# grdC – Glycine reductase complex component C subunit beta (Protein PC beta), Clostridioides difficile

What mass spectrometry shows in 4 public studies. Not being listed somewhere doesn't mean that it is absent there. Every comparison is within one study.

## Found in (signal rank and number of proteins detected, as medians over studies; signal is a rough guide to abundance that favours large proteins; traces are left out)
- spores [rank 140 of 1100 (1 study)]
- cultured cells [rank 250 of 1600 (3 studies, 200 to 350)]
- cultured cells (Clostridioides difficile with Agathobacter rectalis) [rank 490 of 1700 (1 study)]

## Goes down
- co-culture with Agathobacter rectalis vs mono-culture, in Clostridioides difficile 630 grown anaerobically in mGAM medium: 2.9-fold (n=4)